ArfGAP with SH3 domain, ankyrin repeat and PH domain 2 (ASAP2), Equus caballus [F6WHN4]

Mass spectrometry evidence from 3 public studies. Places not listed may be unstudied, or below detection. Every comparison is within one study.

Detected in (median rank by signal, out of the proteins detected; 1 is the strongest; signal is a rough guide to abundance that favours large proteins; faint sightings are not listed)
• deep digital flexor tendon | no. 170 of 3900 (1 study)
• superficial digital flexor tendon | no. 230 of 4600 (1 study)
• common digital extensor tendon | no. 300 of 3800 (1 study)
• articular cartilage | no. 300 of 3000 (1 study)
• right atrium | no. 2500 of 4800 (1 study)
• left atrium | no. 2700 of 4500 (1 study)
• right ventricle | no. 3000 of 4600 (1 study)

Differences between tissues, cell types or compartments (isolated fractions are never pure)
• deep digital flexor tendon vs common digital extensor tendon [Equus caballus]: 1.8× higher (n=19)